FAM50A, Family with sequence similarity 50 member A in Chlorocebus sabaeus [A0A0D9RYQ4]

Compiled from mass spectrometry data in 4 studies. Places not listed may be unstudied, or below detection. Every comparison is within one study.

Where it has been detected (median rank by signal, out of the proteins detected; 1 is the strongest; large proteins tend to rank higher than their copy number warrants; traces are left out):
- Vero E6 cells — #400 of 5100 (2 studies, 380 to 410)
- Vero E6 cells (Chlorocebus sabaeus with Severe acute respiratory syndrome coronavirus 2) — #450 of 4400 (3 studies, 260 to 1200)
- COS-7 cells — #1800 of 7900 (1 study)